**Hsp26 Heat shock protein 26, Drosophila melanogaster [P02517]**

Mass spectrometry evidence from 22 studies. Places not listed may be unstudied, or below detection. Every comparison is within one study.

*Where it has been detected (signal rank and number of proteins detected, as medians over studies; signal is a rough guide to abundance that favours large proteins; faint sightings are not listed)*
testis [#13 of 5700 (1 study)]
preblastoderm embryo extract [#36 of 2500 (1 study)]
embryo [#54 of 1600 (1 study)]
flight muscle [#220 of 2200 (1 study)]
whole body [#580 of 3100 (3 studies, 100 to 870)]
head [#800 of 4600 (4 studies, 680 to 930)]
prepupa [#1100 of 6900 (1 study)]
S2 cells (Drosophila melanogaster with Cricket paralysis virus) [#580 of 1400 (1 study)]
S2 cells [#680 of 1400 (1 study)]
larva [#1600 of 5100 (2 studies, 1300 to 1900)]

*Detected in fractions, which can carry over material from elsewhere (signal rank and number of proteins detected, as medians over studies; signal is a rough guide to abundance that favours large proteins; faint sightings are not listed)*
embryo, nuclear matrix [#45 of 1300 (1 study)]
Kc167 cells, nucleus [#300 of 3600 (1 study)]
embryo, nucleus [#370 of 3600 (1 study)]
brain, mitochondria [#480 of 2000 (1 study)]
L2-4 cells, cytoplasm [#650 of 3300 (1 study)]

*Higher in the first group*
salm knockdown vs wild type [indirect flight muscles of adult Drosophila melanogaster]: 4.3x (n=2)
Piwi knockdown vs EGFP control knockdown [chromatin-enriched fraction of Drosophila ovarian somatic cells (OSCs)]: 2.4x (n=3)
Fl(2)d knockdown vs lacZ control knockdown [Drosophila S2R+ cells]: 1.6x (n=4)

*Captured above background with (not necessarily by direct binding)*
FLAG-dIntS13 wild-type pull-down vs naive cells pull-down [anti-FLAG pull-downs from nuclear extracts of Drosophila S2 cells]: 11x (n=3)

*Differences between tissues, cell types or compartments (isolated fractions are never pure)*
jump muscle vs flight muscle [Drosophila melanogaster]: 2.3x higher (n=2)